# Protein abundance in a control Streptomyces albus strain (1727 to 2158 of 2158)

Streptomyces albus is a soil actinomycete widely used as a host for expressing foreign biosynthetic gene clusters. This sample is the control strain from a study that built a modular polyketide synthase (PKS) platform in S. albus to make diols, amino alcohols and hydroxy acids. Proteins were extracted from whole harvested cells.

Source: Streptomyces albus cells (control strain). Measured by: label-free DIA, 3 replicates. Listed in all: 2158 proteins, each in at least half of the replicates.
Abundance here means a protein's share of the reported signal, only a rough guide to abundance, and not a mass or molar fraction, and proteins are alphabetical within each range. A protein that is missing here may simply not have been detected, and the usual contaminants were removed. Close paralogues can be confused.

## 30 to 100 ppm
  argR – Arginine repressor
  bioB – Biotin synthase
  FRZ02_06390 – Siderophore-interacting protein
  gatC – Aspartyl/glutamyl-tRNA(Asn/Gln) amidotransferase subunit C
  hisE – Phosphoribosyl-ATP pyrophosphatase
  hrcA – Heat-inducible transcription repressor HrcA
  ispD – 2-C-methyl-D-erythritol 4-phosphate cytidylyltransferase
  kynA – Tryptophan 2,3-dioxygenase
  lexA – LexA repressor
  nuoN – NADH-quinone oxidoreductase subunit N
  prfA – Peptide chain release factor 1
  radA – DNA repair protein RadA
  rbsK – Ribokinase
  rimO – Ribosomal protein S12 methylthiotransferase RimO
  rsmI – Ribosomal RNA small subunit methyltransferase I
  SSHG_00023 – Polyketide synthase
  SSHG_00085
  SSHG_00132 – Transport permease
  SSHG_00310 – 6-phosphogluconate dehydrogenase, decarboxylating
  SSHG_00314 – Indigoidine systhesis protein IdgB
  SSHG_00403 – Hydrolase
  SSHG_00410 – 3-ketoacyl-(Acyl-carrier-protein) reductase
  SSHG_00449 – Monooxygenase
  SSHG_00475 – Phenazine biosynthesis protein
  SSHG_00503 – Glycosyl hydrolase
  SSHG_00578 – Uncharacterized protein
  SSHG_00643 – Acetyltransferase
  SSHG_00724 – Uncharacterized protein
  SSHG_00771 – Zinc metalloprotease
  SSHG_00784 – Uncharacterized protein
  SSHG_00807 – 3-alpha-(Or 20-beta)-hydroxysteroid dehydrogenase
  SSHG_00857 – Secreted lipase
  SSHG_00887 – Prephenate dehydrogenase
  SSHG_00909 – rRNA methylase
  SSHG_00942 – Transcriptional regulator
  SSHG_00981 – Aspartate aminotransferase
  SSHG_00988 – Uncharacterized protein
  SSHG_01058 – PAC2 family protein
  SSHG_01078 – Clp domain-containing protein
  SSHG_01177 – Two-component system regulator
  SSHG_01184 – DUF5304 domain-containing protein
  SSHG_01253 – Integral membrane protein
  SSHG_01374 – Methyltransferase
  SSHG_01427 – PucR family transcriptional regulator
  SSHG_01574 – Phosphoglycerate mutase
  SSHG_01730 – Hydroxymethylglutaryl-CoA lyase
  SSHG_01748 – L-2,4-diaminobutyrate decarboxylase
  SSHG_01762 – LacI-family transcriptional regulatory protein
  SSHG_01764 – Sugar binding secreted protein
  SSHG_01834 – Secreted protein
  SSHG_01938 – Two-component system sensor kinase
  SSHG_02120 – PknB-group protein kinase
  SSHG_02147 – Secreted protein
  SSHG_02176 – Uncharacterized protein
  SSHG_02264 – Uncharacterized protein
  SSHG_02368 – Cytochrome C biogenesis membrane protein
  SSHG_02407 – Epimerase
  SSHG_02434 – DNA-binding protein
  SSHG_02541 – GntR-family transcriptional regulator
  SSHG_02557 – Uncharacterized protein
  SSHG_03048 – Secreted protein
  SSHG_03082 – UvrA-like protein
  SSHG_03085 – Sulphate transporter
  SSHG_03143 – Integral membrane protein
  SSHG_03364 – Transcriptional factor regulator
  SSHG_03405 – Uncharacterized protein
  SSHG_03594 – Cold shock protein
  SSHG_03711 – Uncharacterized protein
  SSHG_03845 – Deoxyribonuclease
  SSHG_03924 – Nucleoside triphosphate pyrophosphohydrolase
  SSHG_03938 – ABC transporter ATP-binding protein
  SSHG_03943 – Integral membrane protein
  SSHG_03992 – Uncharacterized protein
  SSHG_03997 – Transcriptional regulator
  SSHG_04058 – Integral membrane transporter
  SSHG_04136 – Nicotinamidase
  SSHG_04142 – Uncharacterized protein
  SSHG_04156 – 10 kDa chaperonin
  SSHG_04183 – Glucanase
  SSHG_04193 – Amino acid ABC transporter ATP-binding protein
  SSHG_04222 – Lipoprotein
  SSHG_04272 – Uncharacterized protein
  SSHG_04275 – Magnesium transporter
  SSHG_04345 – Ribonucleoside-diphosphate reductase subunit beta
  SSHG_04403 – Uncharacterized protein
  SSHG_04517 – Uncharacterized protein
  SSHG_04608 – Integral membrane phosphodiesterase
  SSHG_04737 – Glycerophosphoryl diester phosphodiesterase
  SSHG_04763 – Uncharacterized protein
  SSHG_04810 – DUF4115 domain-containing protein
  SSHG_04853 – Transmembrane protein
  SSHG_04855 – PpGpp synthetase/hydrolase
  SSHG_04898 – Cobalamin synthesis protein
  SSHG_04906 – Phosphocarrier protein hpr
  SSHG_04947 – Predicted protein
  SSHG_04960 – Transcriptional regulator
  SSHG_04970 – Glyceraldehyde-3-phosphate dehydrogenase
  SSHG_05052 – Uncharacterized protein
  SSHG_05072 – Transcriptional regulator
  SSHG_05111 – Roadblock/LC7 family protein
  SSHG_05179 – ATP/GTP-binding protein
  SSHG_05303 – Transcriptional regulator
  SSHG_05333 – Glucose-1-phosphate thymidylyltransferase
  SSHG_05416 – 3-oxoadipate enol-lactone hydrolase
  SSHG_05531 – ABC transporter integral membrane protein
  SSHG_05611 – Acyl-[acyl-carrier protein] desaturase
  SSHG_05680 – Extracellular solute-binding protein
  SSHG_05814 – Uncharacterized protein
  SSHG_05823 – Acetyltransferase
  SSHG_05828 – 1-acylglycerol-3-phosphate O-acyltransferase
  SSHG_05849 – DeoR-family transcriptional regulator

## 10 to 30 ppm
  dnaG – DNA primase
  folE – GTP cyclohydrolase 1
  hflX – GTPase HflX
  lipA – Lipoyl synthase
  murB – UDP-N-acetylenolpyruvoylglucosamine reductase
  mutM – Formamidopyrimidine-DNA glycosylase
  nadA – Quinolinate synthase A
  nucS – Endonuclease NucS
  nuoH – NADH-quinone oxidoreductase subunit H
  PKS_TR2
  PKS_TR3
  purE – N5-carboxyaminoimidazole ribonucleotide mutase
  purN – Phosphoribosylglycinamide formyltransferase
  pyrE – Orotate phosphoribosyltransferase
  recG – ATP-dependent DNA helicase RecG
  RimA
  rlmN – Probable dual-specificity RNA methyltransferase RlmN
  rsgA – Small ribosomal subunit biogenesis GTPase RsgA
  sbcD – Nuclease SbcCD subunit D
  selD – Selenide, water dikinase
  SSHG_00025 – Polyketide synthase
  SSHG_00047 – Transcriptional regulator, LuxR family
  SSHG_00056 – Actinomycin synthetase II
  SSHG_00057 – Actinomycin synthetase II
  SSHG_00064 – Phenylacetate-CoA oxygenase
  SSHG_00069 – Lipase/esterase
  SSHG_00072 – Extracellular ligand-binding receptor
  SSHG_00080
  SSHG_00112 – Regulatory protein
  SSHG_00122 – Glycerol-3-phosphate responsive antiterminator
  SSHG_00129 – ABC transporter ATP-binding protein
  SSHG_00135 – Acyl-CoA dehydrogenase
  SSHG_00138 – GlcNAc-PI de-N-acetylase
  SSHG_00168 – Uncharacterized protein
  SSHG_00261 – Uncharacterized protein
  SSHG_00278 – Glutamate--cysteine ligase
  SSHG_00307 – Dehydrogenase
  SSHG_00327 – Regulatory protein
  SSHG_00331 – Precorrin 6A synthase
  SSHG_00343 – ROK-family transcriptional regulator
  SSHG_00384 – DNA-binding protein
  SSHG_00460 – Amidase
  SSHG_00479 – Secreted protein
  SSHG_00507 – DUF962 domain-containing protein
  SSHG_00537 – Acyl-CoA dehydrogenase
  SSHG_00549 – Riboflavin biosynthesis protein RibD
  SSHG_00575 – Primosome assembly protein PriA
  SSHG_00626 – Secreted protein
  SSHG_00627 – Sugar transferase
  SSHG_00655 – Acetyltransferase
  SSHG_00660 – Phosphatase
  SSHG_00668 – Transmembrane-transporter
  SSHG_00675 – Membrane transporter
  SSHG_00715 – rRNA methyltransferase
  SSHG_00757 – Uncharacterized protein
  SSHG_00792 – Uncharacterized protein
  SSHG_00801 – Gluconate permease
  SSHG_00803 – DUF4034 domain-containing protein
  SSHG_00806 – Predicted protein
  SSHG_00835 – GntR-family transcriptional regulator
  SSHG_00855 – Uncharacterized protein
  SSHG_00913 – Tetratricopeptide TPR_4
  SSHG_00935 – Transmembrane transporter
  SSHG_00965 – ABC transporter ATP binding protein
  SSHG_00974 – Cob(I)yrinic acid a,c-diamide adenosyltransferase
  SSHG_00975 – Cobyrinic acid a,c-diamide synthase
  SSHG_00989 – Dithiol-disulfide isomerase
  SSHG_00999 – SUF system FeS assembly protein
  SSHG_01122 – Predicted protein
  SSHG_01123 – DNA-directed DNA polymerase
  SSHG_01127 – PknB-group protein kinase
  SSHG_01128 – Dienelactone hydrolase
  SSHG_01140 – Polyphenol oxidase
  SSHG_01166 – Glycine oxidase
  SSHG_01205 – Aminotransferase
  SSHG_01216 – Aminotransferase
  SSHG_01228 – Integral membrane protein
  SSHG_01230 – Uncharacterized protein
  SSHG_01241 – Glyoxalase/bleomycin resistance protein/dioxygenase
  SSHG_01292 – Binding-protein-dependent transport system inner membrane component
  SSHG_01346 – NADPH-dependent FMN reductase
  SSHG_01443 – Rod shape-determining protein
  SSHG_01450 – Uncharacterized protein
  SSHG_01521 – Isoprenyl transferase
  SSHG_01536 – Carbohydrate kinase
  SSHG_01584 – Uncharacterized protein
  SSHG_01595 – Uncharacterized protein
  SSHG_01657 – Uncharacterized protein
  SSHG_01661 – Magnesium or manganese-dependent protein phosphatase
  SSHG_01671 – Thioesterase
  SSHG_01712 – Glyoxalase/bleomycin resistance protein/dioxygenase
  SSHG_01728 – Acetyl/propionyl CoA carboxylase
  SSHG_01747 – Siderophore-interacting protein
  SSHG_01781 – L-seryl-tRNA(Sec) selenium transferase
  SSHG_01797 – Malonic semialdehyde reductase
  SSHG_01823 – Isoprenyl transferase
  SSHG_01874 – Uncharacterized protein
  SSHG_01958 – Sugar ABC transporter integral membrane protein
  SSHG_02027 – Integral membrane protein
  SSHG_02033 – Glutathionylspermidine synthase
  SSHG_02038 – Transcriptional regulator
  SSHG_02053 – Uncharacterized protein
  SSHG_02070 – Uncharacterized protein
  SSHG_02118 – Uncharacterized protein
  SSHG_02149 – UPF0079 ATP-binding protein
  SSHG_02150 – Lipase
  SSHG_02229 – Adenosine deaminase
  SSHG_02230 – NAD-dependent epimerase/dehydratase
  SSHG_02279 – Peptidase S15
  SSHG_02280 – Cyclohexanol dehydrogenase
  SSHG_02291 – NADH dehydrogenase subunit J
  SSHG_02315 – Integral membrane protein
  SSHG_02319 – SAF domain-containing protein
  SSHG_02338 – Predicted protein
  SSHG_02402 – 3-phosphoserine phosphatase
  SSHG_02444 – Integral membrane protein
  SSHG_02449 – Histidine kinase
  SSHG_02466 – Two-component system response regulator
  SSHG_02471 – Uncharacterized protein
  SSHG_02484 – Transcription regulator
  SSHG_02515 – Uncharacterized protein
  SSHG_02555 – Uncharacterized protein
  SSHG_02579 – Haloacid dehalogenase
  SSHG_02630 – Predicted protein
  SSHG_02653 – Uncharacterized protein
  SSHG_02705 – Peptidase S8 and S53
  SSHG_02725
  SSHG_02786 – Uncharacterized protein
  SSHG_02808 – Predicted protein
  SSHG_02837 – NAD-dependent epimerase/dehydratase
  SSHG_02853 – Acetyltransferase
  SSHG_02879 – PknB-group protein kinase
  SSHG_02887 – Molybdopterin-guanine dinucleotide biosynthesis protein
  SSHG_02897 – Uncharacterized protein
  SSHG_02914 – Uncharacterized protein
  SSHG_02985 – Peptidase C14 caspase catalytic subunit p20
  SSHG_02994 – Transcriptional regulator
  SSHG_03003
  SSHG_03006 – Uncharacterized protein
  SSHG_03018 – Short chain dehydrogenase
  SSHG_03055 – ATP binding protein
  SSHG_03058 – Integral membrane transporter
  SSHG_03061 – Sigma L
  SSHG_03097 – ABC transporter ATP-binding protein
  SSHG_03114 – ATP-dependent RNA helicase
  SSHG_03118 – Uncharacterized protein
  SSHG_03204 – Hydrolase
  SSHG_03207 – Uncharacterized protein
  SSHG_03218 – Morphological differentiation-associated protein
  SSHG_03271 – Integrase
  SSHG_03330 – Cyclopropane-fatty-acyl-phospholipid synthase
  SSHG_03349 – Transcriptional regulator
  SSHG_03363 – Lipoprotein
  SSHG_03374 – Integral membrane protein
  SSHG_03398 – GntR-family regulatory protein
  SSHG_03409 – Predicted protein
  SSHG_03411 – StgU protein
  SSHG_03446 – Phosphoglycerate mutase
  SSHG_03456 – Histidine kinase
  SSHG_03462 – Helix-turn-helix domain-containing protein
  SSHG_03465 – Uncharacterized protein
  SSHG_03490 – Uncharacterized protein
  SSHG_03493 – Acetyltransferase
  SSHG_03576 – Sensor histidine kinase
  SSHG_03652 – TetR-family transcriptional regulator
  SSHG_03662 – Integral membrane transporter
  SSHG_03666 – Transcriptional regulator
  SSHG_03691 – AfsR protein
  SSHG_03693 – Pentapeptide repeat protein
  SSHG_03698 – Uncharacterized protein
  SSHG_03758 – Uncharacterized protein
  SSHG_03772 – Phenylacetic acid degradation protein PaaC
  SSHG_03776 – Enoyl-CoA hydratase
  SSHG_03780 – Phenylacetate-coenzyme A ligase
  SSHG_03837 – HAD-superfamily hydrolase
  SSHG_03852 – Two-component system response regulator
  SSHG_03900 – Predicted protein
  SSHG_03918 – Lipoprotein
  SSHG_03930 – DUF501 domain-containing protein
  SSHG_03953 – Uncharacterized protein
  SSHG_03963 – N-formimino-L-glutamate deiminase
  SSHG_03970 – Two-component system sensor kinase
  SSHG_04012 – Integral membrane regulatory protein
  SSHG_04053 – Glycosyltransferase
  SSHG_04054 – Predicted protein
  SSHG_04070 – Cell division protein FtsX
  SSHG_04077 – Bi-functional transferase/deacetylase
  SSHG_04093 – Sugar hydrolase
  SSHG_04100 – Uncharacterized protein
  SSHG_04170 – Predicted protein
  SSHG_04172 – Helicase domain-containing protein
  SSHG_04185 – Glycosyl transferase
  SSHG_04205 – Sensory box/GGDEF family protein
  SSHG_04209 – Uncharacterized protein
  SSHG_04248 – Uncharacterized protein
  SSHG_04278 – Uncharacterized protein
  SSHG_04285 – Uncharacterized protein
  SSHG_04336 – Integral membrane protein
  SSHG_04346 – Ribonucleoside-diphosphate reductase
  SSHG_04373 – Acetyltransferase
  SSHG_04382 – Methyltransferase
  SSHG_04410 – Major facilitator superfamily transporter MFS_1
  SSHG_04454 – Translation factor SUA5
  SSHG_04497 – Transcriptional regulator
  SSHG_04554 – Uncharacterized protein
  SSHG_04607 – Dehydrogenase
  SSHG_04651 – Uncharacterized protein
  SSHG_04653 – Histidine kinase
  SSHG_04655 – Uncharacterized protein
  SSHG_04765 – Acetyltransferase
  SSHG_04821 – Uncharacterized protein
  SSHG_04851 – Uncharacterized protein
  SSHG_04872 – Uncharacterized protein
  SSHG_04875 – Uncharacterized protein
  SSHG_04879 – ATP-dependent DNA helicase
  SSHG_04908 – Acyl-CoA synthetase
  SSHG_04910 – Phosphodiesterase
  SSHG_04922 – EcsC family protein
  SSHG_04924 – Acyl-coenzyme A thioesterase THEM4
  SSHG_04929 – ABC transporter ATP-binding protein
  SSHG_04937 – RNA methyltransferase
  SSHG_04949 – Predicted protein
  SSHG_04966 – 2OG-Fe(II) oxygenase
  SSHG_04967 – N-ethylammeline chlorohydrolase
  SSHG_05019 – Dehydrogenase
  SSHG_05036 – Exopolysaccharide phosphotransferase
  SSHG_05096 – Probable phosphoketolase
  SSHG_05099 – Uncharacterized protein
  SSHG_05133 – Crispr-associated protein
  SSHG_05167 – Protoporphyrinogen oxidase
  SSHG_05171 – Uncharacterized protein
  SSHG_05194 – DNA polymerase III subunit epsilon
  SSHG_05256 – Pyruvate dehydrogenase
  SSHG_05263 – Uncharacterized protein
  SSHG_05274 – Beta-lactamase
  SSHG_05369 – ABC transporter sugar-binding lipoprotein
  SSHG_05370 – ABC transporter sugar permease
  SSHG_05460 – ABC transporter ATP-binding protein
  SSHG_05464 – Acyl-CoA dehydrogenase
  SSHG_05493 – Uncharacterized protein
  SSHG_05522 – Amino acid transport integral membrane protein
  SSHG_05578 – Uncharacterized protein
  SSHG_05619 – Succinic semialdehyde dehydrogenase
  SSHG_05628 – BCCT family transporter
  SSHG_05643 – Regulatory protein
  SSHG_05655 – Polyprenyl diphosphate synthase
  SSHG_05667 – Dynein regulation protein LC7
  SSHG_05668 – Uncharacterized protein
  SSHG_05669 – ATP/GTP-binding protein
  SSHG_05694 – Uncharacterized protein
  SSHG_05794 – Oxidoreductase alpha subunit
  SSHG_05827 – Aldolase
  SSHG_05833 – Aldolase
  SSHG_05855 – Tellurium resistance protein
  SSHG_05887 – 1-phosphofructokinase
  tsaD – tRNA N6-adenosine threonylcarbamoyltransferase
  whiB – Transcriptional regulator WhiB
  ybeY – Endoribonuclease YbeY

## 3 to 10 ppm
  ackA – Acetate kinase
  argC – N-acetyl-gamma-glutamyl-phosphate reductase
  dnaA – Chromosomal replication initiator protein DnaA
  lcdH – L-carnitine dehydrogenase
  SSHG_00130 – ABC transporter ATP-binding protein
  SSHG_00161 – Uncharacterized protein
  SSHG_00499 – Phosphoenolpyruvate-dependent sugar phosphotransferase
  SSHG_00565 – TetR-family transcriptional regulator
  SSHG_00804 – Chloramphenicol acetyltransferase
  SSHG_00821 – Penicillin acylase
  SSHG_00888 – Uncharacterized protein
  SSHG_01114 – Membrane-associated oxidoreductase
  SSHG_01169 – PknB-group protein kinase
  SSHG_01332 – Beta-lactamase
  SSHG_01680 – Uncharacterized protein
  SSHG_01690 – Predicted protein
  SSHG_01778 – MutT-family protein
  SSHG_01814 – PadR-family transcriptional regulator
  SSHG_01833 – Secreted protein
  SSHG_01900 – NADP-dependent alcohol dehydrogenase
  SSHG_01912 – Predicted protein
  SSHG_01944 – Alpha/beta hydrolase
  SSHG_02039 – D-aminopeptidase
  SSHG_02250 – Predicted protein
  SSHG_02348 – TetR-family transcriptional regulator
  SSHG_02354 – Uncharacterized protein
  SSHG_02666 – Predicted protein
  SSHG_02688 – DNA mismatch repair protein MutT
  SSHG_02906 – Secreted penicillin-binding protein
  SSHG_02952 – RNA polymerase sigma factor SigM
  SSHG_02953 – Uncharacterized protein
  SSHG_02960 – PadR family transcriptional regulator
  SSHG_03054 – TetR-family transcriptional regulator
  SSHG_03057 – Uncharacterized protein
  SSHG_03197 – Penicillin-binding protein
  SSHG_03288 – Acyl-CoA synthetase
  SSHG_03329 – Amine oxidase
  SSHG_03510 – Uncharacterized protein
  SSHG_03617 – Uncharacterized protein
  SSHG_03692 – Uncharacterized protein
  SSHG_03708 – Protein serine phosphatase with GAF(S) sensor(S)
  SSHG_03849 – Secreted protein
  SSHG_03858 – Two-component system response regulator
  SSHG_04218 – Uncharacterized protein
  SSHG_04260 – Dihydropteroate synthase
  SSHG_04416 – Two component sensor kinase
  SSHG_04583 – Pyridoxal-phosphate-dependent aminotransferase
  SSHG_04633 – DNA-binding protein
  SSHG_04680 – RNA methylase
  SSHG_04741 – ABC-transporter polyamine-binding lipoprotein
  SSHG_04861 – Iron transporter
  SSHG_04894 – Sugar-binding lipoprotein
  SSHG_05010 – Isocitrate dehydrogenase
  SSHG_05035 – TetR-family transcriptional regulatory protein
  SSHG_05102 – Uncharacterized protein
  SSHG_05550 – D-ribose ABC transporter permease
  SSHG_05653 – Squalene/phytoene synthase
  SSHG_05706 – Transcriptional regulator
  SSHG_05799 – Glutamate decarboxylase

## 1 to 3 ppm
  SSHG_00081
  SSHG_01219 – Large membrane protein
  SSHG_02590 – Transcriptional regulator
  SSHG_05798 – Uncharacterized protein